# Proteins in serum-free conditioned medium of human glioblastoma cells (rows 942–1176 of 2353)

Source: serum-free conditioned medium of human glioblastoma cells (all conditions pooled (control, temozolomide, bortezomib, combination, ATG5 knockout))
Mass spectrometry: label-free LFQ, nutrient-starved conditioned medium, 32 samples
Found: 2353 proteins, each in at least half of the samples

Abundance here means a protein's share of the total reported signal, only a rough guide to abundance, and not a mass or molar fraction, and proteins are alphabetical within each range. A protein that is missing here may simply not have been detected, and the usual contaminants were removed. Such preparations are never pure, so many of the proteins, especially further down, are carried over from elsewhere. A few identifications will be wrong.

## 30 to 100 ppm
Gene,Description,Annotated in
ABCE1,ATP-binding cassette sub-family E member 1,cytoplasm and mitochondrion
ABCF1,ATP-binding cassette sub-family F member 1,cytoplasm and nucleus
ACO2,"Aconitate hydratase, mitochondrial",mitochondrion
AEBP1,Adipocyte enhancer-binding protein 1,secreted and cytoplasm
AIP,AH receptor-interacting protein,cytoplasm
AKR1C1/AKR1C2,Aldo-keto reductase family 1 member C1,cytoplasm and cytosol
ALAD,Delta-aminolevulinic acid dehydratase,cytoplasm and cytosol
ALDH9A1,4-trimethylaminobutyraldehyde dehydrogenase,cytoplasm and cytosol
AMPH,Amphiphysin,cytoplasmic vesicle and secretory vesicle
ANPEP,Aminopeptidase N,cell membrane
AP2A2,AP-2 complex subunit alpha-2,cell membrane and membrane
ATP5F1B,"ATP synthase F(1) complex subunit beta, mitochondrial",mitochondrion
BCAT1,"Branched-chain-amino-acid aminotransferase, cytosolic",cytoplasm
BCAT2,"Branched-chain-amino-acid aminotransferase, mitochondrial",mitochondrion
BLVRB,Flavin reductase (NADPH),cytoplasm
BOLA2,BolA-like protein 2,cytoplasm and nucleus
BPNT1,"3'(2'),5'-bisphosphate nucleotidase 1",
BST1,ADP-ribosyl cyclase/cyclic ADP-ribose hydrolase 2,cell membrane
CALB2,Calretinin,synapse and cell projection
CANT1,Soluble calcium-activated nucleotidase 1,endoplasmic reticulum and Golgi
CAT,Catalase,peroxisome
CBFB,Core-binding factor subunit beta,nucleus
CCL2,C-C motif chemokine 2,secreted
CD59,CD59 glycoprotein,cell membrane and secreted
CD82,CD82 antigen,cell membrane and cytoplasmic vesicle
CD9,CD9 antigen,cell membrane and membrane
CDC42,Cell division control protein 42 homolog,cell membrane and cytoplasm
CETN2,Centrin-2,cytoplasm and cytoskeleton
CHMP5,Charged multivesicular body protein 5,cytoplasm and cytosol
CLIP1,CAP-Gly domain-containing linker protein 1,cytoplasm and cytoskeleton
CNPY2,Protein canopy homolog 2,endoplasmic reticulum
COL7A1,Collagen alpha-1(VII) chain,secreted and extracellular space
COPS5,COP9 signalosome complex subunit 5,cytoplasm and cytosol
COPS6,COP9 signalosome complex subunit 6,nucleus and cytoplasm
COPS8,COP9 signalosome complex subunit 8,cytoplasm and nucleus
COPZ1,Coatomer subunit zeta-1,cytoplasm and Golgi
CPNE1,Copine-1,nucleus and cytoplasm
CPQ,Carboxypeptidase Q,endoplasmic reticulum and Golgi
CTSC,Dipeptidyl peptidase 1,lysosome
CUL1,Cullin-1,
CZIB,CXXC motif containing zinc binding protein,
DAZAP1,DAZ-associated protein 1,cytoplasm and nucleus
DDX21,Nucleolar RNA helicase 2,nucleus and nucleolus
DDX42,ATP-dependent RNA helicase DDX42,cytoplasm and nucleus
DDX6,Probable ATP-dependent RNA helicase DDX6,cytoplasm and p-body
DHPS,Deoxyhypusine synthase,
DLG1,Disks large homolog 1,cell membrane and basolateral cell membrane
DNAJA2,DnaJ homolog subfamily A member 2,membrane
DNAJB11,DnaJ homolog subfamily B member 11,endoplasmic reticulum
DNAJB4,DnaJ homolog subfamily B member 4,cytoplasm and cell membrane
DNASE2,Deoxyribonuclease-2-alpha,lysosome
DNM1L,Dynamin-1-like protein,cytoplasm and cytosol
DNM2,Dynamin-2,cytoplasm and cytoskeleton
DYNLL1,"Dynein light chain 1, cytoplasmic",cytoplasm and cytoskeleton
DYNLRB1/DYNLRB2,Dynein light chain roadblock-type 1,cytoplasm and cytoskeleton
ECI1,"Enoyl-CoA delta isomerase 1, mitochondrial",mitochondrion
ECPAS,Proteasome adapter and scaffold protein ECM29,endoplasmic reticulum and endosome
EFEMP1,EGF-containing fibulin-like extracellular matrix protein 1,secreted and extracellular space
EHD1,EH domain-containing protein 1,recycling endosome membrane and early endosome membrane
EIF1AX/EIF1AY,"Eukaryotic translation initiation factor 1A, X-chromosomal",cytoplasm
EIF3H,Eukaryotic translation initiation factor 3 subunit H,cytoplasm
EIF3K,Eukaryotic translation initiation factor 3 subunit K,nucleus and cytoplasm
EIF5,Eukaryotic translation initiation factor 5,cytoplasm
ENAH,Protein enabled homolog,cytoplasm and cytoskeleton
EPHA2,Ephrin type-A receptor 2,cell membrane and cell projection
EPHA5,Ephrin type-A receptor 5,cell membrane and cell projection
ERO1A,ERO1-like protein alpha,endoplasmic reticulum and Golgi
ESYT1,Extended synaptotagmin-1,endoplasmic reticulum and cell membrane
EXTL2,Exostosin-like 2,endoplasmic reticulum and secreted
FAHD1,"Oxaloacetate tautomerase FAHD1, mitochondrial",mitochondrion and cytoplasm
FAM50A,Protein FAM50A,nucleus
FKBP10,Peptidyl-prolyl cis-trans isomerase FKBP10,endoplasmic reticulum
FKBP9,Peptidyl-prolyl cis-trans isomerase FKBP9,endoplasmic reticulum
FMC1/LUC7L2,Protein FMC1 homolog,mitochondrion
FSTL3,Follistatin-related protein 3,secreted and nucleus
G3BP2,Ras GTPase-activating protein-binding protein 2,cytoplasm and stress granule
GABARAPL2,Gamma-aminobutyric acid receptor-associated protein-like 2,cytoplasmic vesicle and autophagosome
GAS6,Growth arrest-specific protein 6,secreted
GATD3,"Glutamine amidotransferase-like class 1 domain-containing protein 3, mitochondrial",mitochondrion
GCSH,"Glycine cleavage system H protein, mitochondrial",mitochondrion
GGCT,Gamma-glutamylcyclotransferase,
GNAI2,Guanine nucleotide-binding protein G(i) subunit alpha-2,cytoplasm and cytoskeleton
GNB1,Guanine nucleotide-binding protein G(I)/G(S)/G(T) subunit beta-1,
GYG1,Glycogenin-1,cytoplasm and nucleus
H1-3/H1-4,Histone H1.3,nucleus and chromosome
HAGH,"Hydroxyacylglutathione hydrolase, mitochondrial",mitochondrion and cytoplasm
HCFC1,Host cell factor 1,cytoplasm and nucleus
HDAC2,Histone deacetylase 2,nucleus and cytoplasm
HEBP1,Heme-binding protein 1,cytoplasm
HIBCH,"3-hydroxyisobutyryl-CoA hydrolase, mitochondrial",mitochondrion
HLA-B,"HLA class I histocompatibility antigen, B alpha chain",cell membrane and endoplasmic reticulum
HLA-C,"HLA class I histocompatibility antigen, C alpha chain",cell membrane and endoplasmic reticulum
HMGCS1,"Hydroxymethylglutaryl-CoA synthase, cytoplasmic",cytoplasm
HMOX2,Heme oxygenase 2,microsome membrane and endoplasmic reticulum
HNRNPA0,Heterogeneous nuclear ribonucleoprotein A0,nucleus
HNRNPH3,Heterogeneous nuclear ribonucleoprotein H3,nucleus
HPCAL1,Hippocalcin-like protein 1,membrane
HSPBP1,Hsp70-binding protein 1,
IAH1,Isoamyl acetate-hydrolyzing esterase 1 homolog,
ISOC1,Isochorismatase domain-containing protein 1,
ITGBL1,Integrin beta-like protein 1,secreted
ITM2B,Integral membrane protein 2B,Golgi and cell membrane
KPNA1,Importin subunit alpha-5,cytoplasm and nucleus
LAMP1,Lysosome-associated membrane glycoprotein 1,lysosome and endosome membrane
LAMP2,Lysosome-associated membrane glycoprotein 2,lysosome and endosome membrane
LANCL1,Glutathione S-transferase LANCL1,cytoplasm and cell membrane
LSM8,U6 snRNA-associated Sm-like protein LSm8,nucleus
MAN1A1,"Mannosyl-oligosaccharide 1,2-alpha-mannosidase IA",Golgi
MBTPS1,Membrane-bound transcription factor site-1 protease,endoplasmic reticulum and Golgi
MCM3,DNA replication licensing factor MCM3,nucleus and chromosome
MCM6,DNA replication licensing factor MCM6,nucleus and chromosome
MDK,Midkine,secreted
METAP2,Methionine aminopeptidase 2,cytoplasm
MFGE8,Lactadherin,membrane and secreted
MINPP1,Multiple inositol polyphosphate phosphatase 1,endoplasmic reticulum and secreted
MKI67,Proliferation marker protein Ki-67,chromosome and nucleus
MMP14,Matrix metalloproteinase-14,cell membrane and melanosome
MTHFD1,"C-1-tetrahydrofolate synthase, cytoplasmic",cytoplasm
MVD,Diphosphomevalonate decarboxylase,cytoplasm
MYH14,Myosin-14,
NAA15,"N-alpha-acetyltransferase 15, NatA auxiliary subunit",cytoplasm and nucleus
NAGK,N-acetyl-D-glucosamine kinase,
NAGLU,Alpha-N-acetylglucosaminidase,lysosome
NAPA,Alpha-soluble NSF attachment protein,cell membrane
NAXE,NAD(P)H-hydrate epimerase,mitochondrion and secreted
NCBP1,Nuclear cap-binding protein subunit 1,nucleus and cytoplasm
NEDD8,Ubiquitin-like protein NEDD8,nucleus
NID2,Nidogen-2,secreted and extracellular space
NIPSNAP3A,Protein NipSnap homolog 3A,cytoplasm and cytosol
NNMT,Nicotinamide N-methyltransferase,cytoplasm
NOMO2/NOMO1/NOMO3,BOS complex subunit NOMO2,endoplasmic reticulum
NONO,Non-POU domain-containing octamer-binding protein,nucleus and nucleolus
NRDC,Nardilysin,mitochondrion and cell projection
NUDCD1,NudC domain-containing protein 1,cytoplasm and nucleus
OPTN,Optineurin,cytoplasm and perinuclear region
OSBP,Oxysterol-binding protein 1,cytoplasm and cytosol
PACSIN2,Protein kinase C and casein kinase substrate in neurons protein 2,cytoplasm and cytoskeleton
PAIP1,Polyadenylate-binding protein-interacting protein 1,cytoplasm
PAK2,Serine/threonine-protein kinase PAK 2,cytoplasm and nucleus
PCDHGC3,Protocadherin gamma-C3,cell membrane
PFDN5,Prefoldin subunit 5,nucleus and cytoplasm
PFKP,"ATP-dependent 6-phosphofructokinase, platelet type",cytoplasm
PIN1,Peptidyl-prolyl cis-trans isomerase NIMA-interacting 1,nucleus and cytoplasm
PIN4,Peptidyl-prolyl cis-trans isomerase NIMA-interacting 4,nucleus and nucleolus
PITPNB,Phosphatidylinositol transfer protein beta isoform,Golgi and endoplasmic reticulum
PLA2G15,Lysosomal phospholipase A and acyltransferase,lysosome and secreted
PLCG1,"1-phosphatidylinositol 4,5-bisphosphate phosphodiesterase gamma-1",cell projection and lamellipodium
PLPBP,Pyridoxal phosphate homeostasis protein,
PLTP,Phospholipid transfer protein,secreted and nucleus
PLXNB2,Plexin-B2,cell membrane
PPIL1,Peptidyl-prolyl cis-trans isomerase-like 1,nucleus
PPIL3,Peptidyl-prolyl cis-trans isomerase-like 3,
PPM1F,Protein phosphatase 1F,
PPP3CA,Protein phosphatase 3 catalytic subunit alpha,cytoplasm and cell membrane
PPT1,Palmitoyl-protein thioesterase 1,lysosome and secreted
PRKACA/PRKACB,cAMP-dependent protein kinase catalytic subunit alpha,cytoplasm and cell membrane
PRKAR1A,cAMP-dependent protein kinase type I-alpha regulatory subunit,cell membrane
PRMT5,Protein arginine N-methyltransferase 5,cytoplasm and nucleus
PRPF8,Pre-mRNA-processing-splicing factor 8,nucleus
PRRC2C,Protein PRRC2C,cytoplasm and stress granule
PSMB9,Proteasome subunit beta type-9,cytoplasm and nucleus
PSMD14,26S proteasome non-ATPase regulatory subunit 14,
PSMD4,26S proteasome non-ATPase regulatory subunit 4,
PSMD8,26S proteasome non-ATPase regulatory subunit 8,
PSME3,Proteasome activator complex subunit 3,nucleus and cytoplasm
PTPN11,Tyrosine-protein phosphatase non-receptor type 11,cytoplasm and nucleus
PTPRG,Receptor-type tyrosine-protein phosphatase gamma,membrane
PTPRS,Receptor-type tyrosine-protein phosphatase S,cell membrane and cell projection
PURB,Transcriptional regulator protein Pur-beta,nucleus
RAB2A,Ras-related protein Rab-2A,endoplasmic reticulum and melanosome
RANBP3,Ran-binding protein 3,cytoplasm and nucleus
RBBP9,Serine hydrolase RBBP9,
RNASE4,Ribonuclease 4,secreted
RPA1,Replication protein A 70 kDa DNA-binding subunit,nucleus and pml body
RPL15,Large ribosomal subunit protein eL15,cytoplasm
RPL17,Large ribosomal subunit protein uL22,cytoplasm
RPL18,Large ribosomal subunit protein eL18,cytoplasm and cytosol
RPL7A,Large ribosomal subunit protein eL8,cytoplasm
RPS11,Small ribosomal subunit protein uS17,cytoplasm and nucleus
RPS15,Small ribosomal subunit protein uS19,cytoplasm
RPS17,Small ribosomal subunit protein eS17,cytoplasm and nucleus
RPS18,Small ribosomal subunit protein uS13,cytoplasm
RPS19,Small ribosomal subunit protein eS19,cytoplasm and nucleus
RPS20,Small ribosomal subunit protein uS10,cytoplasm
RPS25,Small ribosomal subunit protein eS25,cytoplasm
RPS4X,"Small ribosomal subunit protein eS4, X isoform",cytoplasm and nucleus
RPS6,Small ribosomal subunit protein eS6,cytoplasm and nucleus
RRP9,U3 small nucleolar RNA-interacting protein 2,nucleus and nucleolus
RTN4,Reticulon-4,endoplasmic reticulum and cell membrane
RTRAF,"RNA transcription, translation and transport factor protein",nucleus and cytoplasm
S100A10,Protein S100-A10,
SCRN1,Secernin-1,cytoplasm
SEC24D,Protein transport protein Sec24D,cytoplasmic vesicle and copii-coated vesicle membrane
SERPINB7,Serpin B7,cytoplasm
SERPINB8,Serpin B8,cytoplasm
SF3A2,Splicing factor 3A subunit 2,nucleus
SF3A3,Splicing factor 3A subunit 3,nucleus
SGSH,N-sulphoglucosamine sulphohydrolase,lysosome
SHMT2,"Serine hydroxymethyltransferase, mitochondrial",mitochondrion and cytoplasm
SLK,STE20-like serine/threonine-protein kinase,cytoplasm
SMAP,Small acidic protein,
SMARCC2,SWI/SNF complex subunit SMARCC2,nucleus
SNRPA1,U2 small nuclear ribonucleoprotein A',nucleus
SNRPG/SNRPGP15,Small nuclear ribonucleoprotein G,cytoplasm and cytosol
SPAG9,C-Jun-amino-terminal kinase-interacting protein 4,cytoplasm and perinuclear region
SRPX,Sushi repeat-containing protein SRPX,cell surface
SRRM2,Serine/arginine repetitive matrix protein 2,nucleus
STAT3,Signal transducer and activator of transcription 3,cytoplasm and nucleus
STAU1,Double-stranded RNA-binding protein Staufen homolog 1,cytoplasm and rough endoplasmic reticulum
STX12,Syntaxin-12,endosome membrane and Golgi
SUMO1/SUMO1P1,Small ubiquitin-related modifier 1,nucleus and cytoplasm
SWAP70,Switch-associated protein 70,cytoplasm and cell membrane
TAF15,TATA-binding protein-associated factor 2N,nucleus and cytoplasm
THOC2,THO complex subunit 2,nucleus and cytoplasm
TIPRL,TIP41-like protein,cytoplasm
TSNAX,Translin-associated protein X,cytoplasm and perinuclear region
TSPAN4,Tetraspanin-4,cell membrane
TTC1,Tetratricopeptide repeat protein 1,
TUBA1A/TUBA3D/TUBA3C/…,Tubulin alpha-1A chain,cytoplasm and cytoskeleton
TUBA1C,Tubulin alpha-1C chain,cytoplasm and cytoskeleton
TXNDC12,Thioredoxin domain-containing protein 12,endoplasmic reticulum
UAP1,UDP-N-acetylhexosamine pyrophosphorylase,cytoplasm and cytosol
UBAP2L,Ubiquitin-associated protein 2-like,nucleus and chromosome
UBE2H,Ubiquitin-conjugating enzyme E2 H,
UBE2M,NEDD8-conjugating enzyme Ubc12,
UBLCP1,Ubiquitin-like domain-containing CTD phosphatase 1,nucleus
UBQLN1,Ubiquilin-1,cytoplasm and nucleus
UBR4,E3 ubiquitin-protein ligase UBR4,cytoplasm and cytoskeleton
UBXN1,UBX domain-containing protein 1,cytoplasm
UGDH,UDP-glucose 6-dehydrogenase,
UGGT1,UDP-glucose:glycoprotein glucosyltransferase 1,endoplasmic reticulum
USP9X,Ubiquitin carboxyl-terminal hydrolase 9X,cytoplasm and cytosol
WDR77,Methylosome protein WDR77,nucleus and cytoplasm
XPOT,Exportin-T,nucleus and cytoplasm
YARS1,"Tyrosine--tRNA ligase, cytoplasmic",cytoplasm and nucleus